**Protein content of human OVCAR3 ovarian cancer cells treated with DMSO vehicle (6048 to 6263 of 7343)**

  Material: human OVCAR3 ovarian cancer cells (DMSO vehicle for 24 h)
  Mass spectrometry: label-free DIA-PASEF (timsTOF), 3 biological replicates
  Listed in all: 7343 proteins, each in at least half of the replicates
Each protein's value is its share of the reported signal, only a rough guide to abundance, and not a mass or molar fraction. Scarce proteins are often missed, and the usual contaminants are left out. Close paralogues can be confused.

Origin recognition complex subunit 6 (ORC6) [Q9Y5N6]: 11 ppm; Lysine-specific demethylase 2B (KDM2B) [Q8NHM5]: 11 ppm; KN motif and ankyrin repeat domain-containing protein 2 (KANK2) [Q63ZY3]: 11 ppm; NFX1-type zinc finger-containing protein 1 (ZNFX1) [Q9P2E3]: 11 ppm; Selenoprotein N (SELENON) [Q9NZV5]: 11 ppm; TGF-beta-activated kinase 1 and MAP3K7-binding protein 2 (TAB2) [Q9NYJ8]: 11 ppm; Protein FRA10AC1 (FRA10AC1) [Q70Z53]: 11 ppm; Ras association domain-containing protein 7 (RASSF7) [Q02833]: 11 ppm; Cyclic AMP-dependent transcription factor ATF-2 (ATF2) [P15336]: 11 ppm; Kinesin-like protein KIF13B (KIF13B) [Q9NQT8]: 11 ppm; Protein YIPF1 (YIPF1) [Q9Y548]: 11 ppm; Methyltransferase-like 26 (METTL26) [Q96S19]: 11 ppm; Regulator of G-protein signaling 10 (RGS10) [O43665]: 11 ppm; tRNA-dihydrouridine(20) synthase [NAD(P)+]-like (DUS2) [Q9NX74]: 11 ppm; Exocyst complex component 6B (EXOC6B) [Q9Y2D4]: 11 ppm; Mitochondrial adenyl nucleotide antiporter SLC25A25 (SLC25A25) [Q6KCM7]: 11 ppm; Zinc finger protein 691 (ZNF691) [Q5VV52]: 11 ppm.
Interferon-induced protein with tetratricopeptide repeats 5 (IFIT5) [Q13325]: 11 ppm; Collagen alpha-2(VI) chain (COL6A2) [P12110]: 11 ppm; Synergin gamma (SYNRG) [Q9UMZ2]: 11 ppm; Zinc finger protein 143 (ZNF143) [P52747]: 11 ppm; Signal transducer and activator of transcription 2 (STAT2) [P52630]: 11 ppm; WD repeat-containing protein 7 (WDR7) [Q9Y4E6]: 11 ppm; WW domain-binding protein 2 (WBP2) [Q969T9]: 11 ppm; Cell death regulator Aven (AVEN) [Q9NQS1]: 11 ppm; Protein Hook homolog 3 (HOOK3) [Q86VS8]: 11 ppm; 2-(3-amino-3-carboxypropyl)histidine synthase subunit 1 (DPH1) [Q9BZG8]: 11 ppm; Sialin (SLC17A5) [Q9NRA2]: 11 ppm; Voltage-dependent calcium channel subunit alpha-2/delta-1 (CACNA2D1) [P54289]: 11 ppm; Protein C3orf33 (C3orf33) [Q6P1S2]: 11 ppm; CAP-Gly domain-containing linker protein 2 (CLIP2) [Q9UDT6]: 11 ppm, detected in 2 of 3; Protein preY, mitochondrial (PYURF) [Q96I23]: 11 ppm; Mitochondrial import inner membrane translocase subunit Tim22 (TIMM22) [Q9Y584]: 11 ppm; RE1-silencing transcription factor (REST) [Q13127]: 11 ppm.
Hyaluronidase-2 (HYAL2) [Q12891]: 11 ppm; Proto-oncogene c-Rel (REL) [Q04864]: 11 ppm; Sorting nexin-30 (SNX30) [Q5VWJ9]: 11 ppm; Complex I assembly factor TMEM126B, mitochondrial (TMEM126B) [Q8IUX1]: 11 ppm; USP6 N-terminal-like protein (USP6NL) [Q92738]: 11 ppm; Ubiquitin-like protein ATG12 (ATG12) [O94817]: 11 ppm; KAT8 regulatory NSL complex subunit 1 (KANSL1) [Q7Z3B3]: 11 ppm; Beta/gamma crystallin domain-containing protein 1 (CRYBG1) [Q9Y4K1]: 11 ppm; Serine/threonine-protein kinase haspin (HASPIN) [Q8TF76]: 11 ppm; WD repeat-containing protein 54 (WDR54) [Q9H977]: 11 ppm; Synaptojanin-2 (SYNJ2) [O15056]: 11 ppm; MAP7 domain-containing protein 1 (MAP7D1) [Q3KQU3]: 11 ppm; Histidine protein methyltransferase 1 homolog (METTL18) [O95568]: 11 ppm; Reticulocalbin-3 (RCN3) [Q96D15]: 11 ppm; Fas apoptotic inhibitory molecule 1 (FAIM) [Q9NVQ4]: 11 ppm; Selenocysteine lyase (SCLY) [Q96I15]: 11 ppm; DNL-type zinc finger protein (DNLZ) [Q5SXM8]: 11 ppm.
Tectonin beta-propeller repeat-containing protein 2 (TECPR2) [O15040]: 11 ppm; ADP-ribose glycohydrolase OARD1 (OARD1) [Q9Y530]: 11 ppm; Filamin-binding LIM protein 1 (FBLIM1) [Q8WUP2]: 11 ppm; Selenoprotein S (SELENOS) [Q9BQE4]: 11 ppm; Diacylglycerol O-acyltransferase 1 (DGAT1) [O75907]: 11 ppm; Copper homeostasis protein cutC homolog (CUTC) [Q9NTM9]: 11 ppm; MAP/microtubule affinity-regulating kinase 3 (MARK3) [P27448]: 11 ppm; Zinc finger protein 184 (ZNF184) [Q99676]: 11 ppm; Tuftelin (TUFT1) [Q9NNX1]: 10 ppm; Protein argonaute-3 (AGO3) [Q9H9G7]: 10 ppm; Trafficking protein particle complex subunit 9 (TRAPPC9) [Q96Q05]: 10 ppm; LIM domain transcription factor LMO4 (LMO4) [P61968]: 10 ppm; E3 SUMO-protein ligase PIAS2 (PIAS2) [O75928]: 10 ppm; Rab proteins geranylgeranyltransferase component A 2 (CHML) [P26374]: 10 ppm; Uncharacterized protein CXorf38 (CXorf38) [Q8TB03]: 10 ppm, detected in 2 of 3; Phospholysine phosphohistidine inorganic pyrophosphate phosphatase (LHPP) [Q9H008]: 10 ppm; Craniofacial development protein 1 (CFDP1) [Q9UEE9]: 10 ppm.
Phosphorylase b kinase regulatory subunit alpha, liver isoform (PHKA2) [P46019]: 10 ppm; EEIG family member 2 (EEIG2) [Q5T8I3]: 10 ppm; Serine/threonine-protein phosphatase 6 regulatory subunit 1 (PPP6R1) [Q9UPN7]: 10 ppm; Ras-related protein Rab-27B (RAB27B) [O00194]: 10 ppm; Bifunctional UDP-N-acetylglucosamine 2-epimerase/N-acetylmannosamine kinase (GNE) [Q9Y223]: 10 ppm; Forkhead box protein M1 (FOXM1) [Q08050]: 10 ppm; Nischarin (NISCH) [Q9Y2I1]: 10 ppm; Arf-GAP with GTPase, ANK repeat and PH domain-containing protein 1 (AGAP1) [Q9UPQ3]: 10 ppm; Mitochondrial inner membrane protease subunit 2 (IMMP2L) [Q96T52]: 10 ppm; Protein misato homolog 1 (MSTO1) [Q9BUK6]: 10 ppm; Fos-related antigen 2 (FOSL2) [P15408]: 10 ppm; Calcium-responsive transactivator (SS18L1) [O75177]: 10 ppm; N-acetylglucosamine-6-phosphate deacetylase (AMDHD2) [Q9Y303]: 10 ppm; CCR4-NOT transcription complex subunit 11 (CNOT11) [Q9UKZ1]: 10 ppm; Serine/threonine-protein phosphatase 2B catalytic subunit beta isoform (PPP3CB) [P16298]: 10 ppm; Phospholipase D1 (PLD1) [Q13393]: 10 ppm; CCR4-NOT transcription complex subunit 6 (CNOT6) [Q9ULM6]: 10 ppm.
Protein mono-ADP-ribosyltransferase PARP10 (PARP10) [Q53GL7]: 10 ppm; Metal cation symporter ZIP14 (SLC39A14) [Q15043]: 10 ppm; Proline-rich AKT1 substrate 1 (AKT1S1) [Q96B36]: 10 ppm; Protein SHQ1 homolog (SHQ1) [Q6PI26]: 10 ppm; Serine/threonine-protein kinase WNK2 (WNK2) [Q9Y3S1]: 10 ppm; CD99 antigen (CD99) [P14209]: 10 ppm; RNA-binding protein Musashi homolog 1 (MSI1) [O43347]: 10 ppm; Phosphatidylinositol N-acetylglucosaminyltransferase subunit A (PIGA) [P37287]: 10 ppm; Spindlin interactor and repressor of chromatin-binding protein (SPINDOC) [Q9BUA3]: 10 ppm; Monoacylglycerol lipase ABHD6 (ABHD6) [Q9BV23]: 10 ppm; Transcriptional repressor NF-X1 (NFX1) [Q12986]: 10 ppm; Major prion protein (PRNP) [P04156]: 10 ppm; Heat shock 70 kDa protein 12A (HSPA12A) [O43301]: 10 ppm; Nucleolar protein 3 (NOL3) [O60936]: 10 ppm; Ribosomal protein S6 kinase alpha-4 (RPS6KA4) [O75676]: 10 ppm; Coiled-coil domain-containing protein 174 (CCDC174) [Q6PII3]: 10 ppm; BTB/POZ domain-containing protein KCTD12 (KCTD12) [Q96CX2]: 10 ppm.
Small VCP/p97-interacting protein (SVIP) [Q8NHG7]: 10 ppm; Small kinetochore-associated protein (KNSTRN) [Q9Y448]: 10 ppm; Checkpoint protein HUS1 (HUS1) [O60921]: 10 ppm; Disks large homolog 5 (DLG5) [Q8TDM6]: 10 ppm; Ubiquitin carboxyl-terminal hydrolase 4 (USP4) [Q13107]: 10 ppm; Transcriptional adapter 3 (TADA3) [O75528]: 10 ppm; Ras and Rab interactor 1 (RIN1) [Q13671]: 10 ppm; Neogenin (NEO1) [Q92859]: 10 ppm; DNA repair protein RAD51 homolog 1 (RAD51) [Q06609]: 10 ppm; Slit homolog 2 protein (SLIT2) [O94813]: 10 ppm; Polycomb group RING finger protein 6 (PCGF6) [Q9BYE7]: 10 ppm; Zinc finger and BTB domain-containing protein 1 (ZBTB1) [Q9Y2K1]: 10 ppm; Protein phosphatase 1H (PPM1H) [Q9ULR3]: 10 ppm; Carbonyl reductase [NADPH] 3 (CBR3) [O75828]: 10 ppm, detected in 2 of 3; Atrophin-1 (ATN1) [P54259]: 10 ppm; Dual specificity protein phosphatase 23 (DUSP23) [Q9BVJ7]: 10 ppm; ERI1 exoribonuclease 3 (ERI3) [O43414]: 10 ppm.
Triacylglycerol hydrolase DDHD2 (DDHD2) [O94830]: 10 ppm; ADP-ribosylation factor-like protein 2 (ARL2) [P36404]: 10 ppm; PHD finger protein 19 (PHF19) [Q5T6S3]: 10 ppm; Splicing regulator ARVCF (ARVCF) [O00192]: 10 ppm; Ribosomal protein S6 kinase alpha-5 (RPS6KA5) [O75582]: 10 ppm; Protein NDRG2 (NDRG2) [Q9UN36]: 10 ppm; Colorectal mutant cancer protein (MCC) [P23508]: 10 ppm; Neurobeachin-like protein 2 (NBEAL2) [Q6ZNJ1]: 10 ppm; E3 ubiquitin-protein ligase TRIM11 (TRIM11) [Q96F44]: 10 ppm; Lysosomal phospholipase A and acyltransferase (PLA2G15) [Q8NCC3]: 10 ppm; Speckle-type POZ protein (SPOP) [O43791]: 10 ppm; Nuclear factor 1 X-type (NFIX) [Q14938]: 10 ppm; GRIP and coiled-coil domain-containing protein 1 (GCC1) [Q96CN9]: 10 ppm; Chloride channel protein 2 (CLCN2) [P51788]: 10 ppm; Epithelial splicing regulatory protein 2 (ESRP2) [Q9H6T0]: 10 ppm; Protein zwilch homolog (ZWILCH) [Q9H900]: 10 ppm; G protein-regulated inducer of neurite outgrowth 1 (GPRIN1) [Q7Z2K8]: 10 ppm.
Adenosylhomocysteinase 3 (AHCYL2) [Q96HN2]: 10 ppm; PHD finger protein 21A (PHF21A) [Q96BD5]: 10 ppm; Bifunctional 3'-phosphoadenosine 5'-phosphosulfate synthase 2 (PAPSS2) [O95340]: 10 ppm; Axin interactor, dorsalization-associated protein (AIDA) [Q96BJ3]: 10 ppm; Diacylglycerol lipase-beta (DAGLB) [Q8NCG7]: 10 ppm; Rap guanine nucleotide exchange factor 6 (RAPGEF6) [Q8TEU7]: 10 ppm; Cell division control protein 6 homolog (CDC6) [Q99741]: 10 ppm, detected in 2 of 3; Proton-transporting V-type ATPase complex assembly regulator TMEM9 (TMEM9) [Q9P0T7]: 10 ppm; Plexin-D1 (PLXND1) [Q9Y4D7]: 9.9 ppm; Methyltransferase HEMK2 (HEMK2) [Q9Y5N5]: 9.9 ppm; Heparan-alpha-glucosaminide N-acetyltransferase (HGSNAT) [Q68CP4]: 9.9 ppm; FAD-dependent oxidoreductase domain-containing protein 2 (FOXRED2) [Q8IWF2]: 9.9 ppm; TBC1 domain family member 24 (TBC1D24) [Q9ULP9]: 9.9 ppm; Eukaryotic translation initiation factor 4E transporter (EIF4ENIF1) [Q9NRA8]: 9.9 ppm; Tyrosine-protein phosphatase non-receptor type 6 (PTPN6) [P29350]: 9.9 ppm; Receptor-interacting serine/threonine-protein kinase 2 (RIPK2) [O43353]: 9.9 ppm; Protein Jumonji (JARID2) [Q92833]: 9.9 ppm.
Breast cancer anti-estrogen resistance protein 3 (BCAR3) [O75815]: 9.9 ppm; Dual specificity protein kinase CLK4 (CLK4) [Q9HAZ1]: 9.9 ppm; WD repeat-containing protein 81 (WDR81) [Q562E7]: 9.9 ppm; Zinc finger SWIM domain-containing protein 8 (ZSWIM8) [A7E2V4]: 9.8 ppm; E3 ubiquitin-protein ligase RNF4 (RNF4) [P78317]: 9.8 ppm; Serine/threonine-protein phosphatase 6 regulatory subunit 2 (PPP6R2) [O75170]: 9.8 ppm; Centrosomal protein of 78 kDa (CEP78) [Q5JTW2]: 9.8 ppm; Death effector domain-containing protein (DEDD) [O75618]: 9.8 ppm; Sorting nexin-7 (SNX7) [Q9UNH6]: 9.8 ppm; SNARE-associated protein Snapin (SNAPIN) [O95295]: 9.8 ppm; Phospholipase D2 (PLD2) [O14939]: 9.8 ppm; Arginyl-tRNA--protein transferase 1 (ATE1) [O95260]: 9.8 ppm; UPF0488 protein C8orf33 (C8orf33) [Q9H7E9]: 9.8 ppm; N-acetylgalactosamine kinase (GALK2) [Q01415]: 9.8 ppm; Transcription factor Dp-1 (TFDP1) [Q14186]: 9.8 ppm; Tripartite motif-containing protein 2 (TRIM2) [Q9C040]: 9.8 ppm; Sorting nexin-21 (SNX21) [Q969T3]: 9.7 ppm.
Intersectin-1 (ITSN1) [Q15811]: 9.7 ppm; Zinc finger matrin-type protein 5 (ZMAT5) [Q9UDW3]: 9.7 ppm; 14-3-3 protein sigma (SFN) [P31947]: 9.7 ppm; Late secretory pathway protein AVL9 homolog (AVL9) [Q8NBF6]: 9.7 ppm; Ribonuclease P/MRP protein subunit POP5 (POP5) [Q969H6]: 9.7 ppm; HLA class II histocompatibility antigen gamma chain (CD74) [P04233]: 9.7 ppm; Insulin-like growth factor 1 receptor (IGF1R) [P08069]: 9.7 ppm; Pleckstrin homology domain-containing family A member 1 (PLEKHA1) [Q9HB21]: 9.6 ppm; Thioredoxin-like protein 4B (TXNL4B) [Q9NX01]: 9.6 ppm; Elongator complex protein 6 (ELP6) [Q0PNE2]: 9.6 ppm; Ran-binding protein 9 (RANBP9) [Q96S59]: 9.6 ppm; Zinc-regulated GTPase metalloprotein activator 1C (ZNG1C/ZNG1E/ZNG1A) [Q5JTY5]: 9.6 ppm; Uncharacterized protein C1orf50 (C1orf50) [Q9BV19]: 9.6 ppm; Cationic amino acid transporter 2 (SLC7A2) [P52569]: 9.6 ppm; Nuclear receptor coactivator 7 (NCOA7) [Q8NI08]: 9.6 ppm; Kynurenine--oxoglutarate transaminase 1 (KYAT1) [Q16773]: 9.6 ppm; Transcription elongation factor A protein-like 5 (TCEAL5/TCEAL3) [Q5H9L2]: 9.6 ppm.
Cyclin-Y-like protein 1 (CCNYL1) [Q8N7R7]: 9.6 ppm; Peptidyl-prolyl cis-trans isomerase FKBP14 (FKBP14) [Q9NWM8]: 9.6 ppm; NAD kinase (NADK) [O95544]: 9.6 ppm; RNA polymerase II-associated protein 1 (RPAP1) [Q9BWH6]: 9.6 ppm; NEDD4 family-interacting protein 1 (NDFIP1) [Q9BT67]: 9.6 ppm; Nuclear factor of activated T-cells, cytoplasmic 3 (NFATC3) [Q12968]: 9.6 ppm; Transmembrane protein 186 (TMEM186) [Q96B77]: 9.6 ppm; Mismatch repair endonuclease PMS2 (PMS2) [P54278]: 9.6 ppm; Mitochondrial import receptor subunit TOM6 homolog (TOMM6) [Q96B49]: 9.5 ppm; Tetraspanin-3 (TSPAN3) [O60637]: 9.5 ppm; F-box-like/WD repeat-containing protein TBL1X (TBL1X) [O60907]: 9.5 ppm; Glutaredoxin-2, mitochondrial (GLRX2) [Q9NS18]: 9.5 ppm; RNA-binding protein with multiple splicing (RBPMS) [Q93062]: 9.5 ppm; Consortin (CNST) [Q6PJW8]: 9.5 ppm; Serine/threonine-protein phosphatase 2A 55 kDa regulatory subunit B delta isoform (PPP2R2D) [Q66LE6]: 9.5 ppm; DENN domain-containing protein 5B (DENND5B) [Q6ZUT9]: 9.5 ppm; Conserved oligomeric Golgi complex subunit 3 (COG3) [Q96JB2]: 9.5 ppm.
Rho GTPase-activating protein 21 (ARHGAP21) [Q5T5U3]: 9.5 ppm; BCLAF1 and THRAP3 family member 3 (BCLAF3) [A2AJT9]: 9.5 ppm; Transcription factor E2-alpha (TCF3) [P15923]: 9.5 ppm; Endogenous retrovirus group K3 member 1 (ERVK3-1) [B3KNS4]: 9.5 ppm; Spermatogenesis-associated protein 33 (SPATA33) [Q96N06]: 9.5 ppm; Alpha-ketoglutarate-dependent dioxygenase FTO (FTO) [Q9C0B1]: 9.5 ppm; Sarcosine dehydrogenase, mitochondrial (SARDH) [Q9UL12]: 9.5 ppm; Threonylcarbamoyl-AMP synthase (YRDC) [Q86U90]: 9.5 ppm; Breast cancer type 1 susceptibility protein (BRCA1) [P38398]: 9.4 ppm; RNA-binding protein 20 (RBM20) [Q5T481]: 9.4 ppm; E3 ubiquitin-protein ligase TRIM47 (TRIM47) [Q96LD4]: 9.4 ppm, detected in 2 of 3; Winged helix repair factor 1 (WHR1) [P49842]: 9.4 ppm.